**Dimethyllysine**

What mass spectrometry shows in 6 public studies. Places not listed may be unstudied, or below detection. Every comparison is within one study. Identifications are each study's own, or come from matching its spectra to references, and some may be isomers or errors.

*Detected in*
* feces (Homo sapiens): 1 study
* left ventricle (Homo sapiens): 1 study
* skin-derived cells (Homo sapiens): 1 study
* U2OS cells (Homo sapiens): 1 study
* lymphoblastoid cells (Homo sapiens): 1 study
* urine (Homo sapiens): 1 study
* CD4+ T cells (Mus musculus): 1 study

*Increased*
* human stool samples; Crohn's disease vs non-IBD controls: 2.3x (n=56)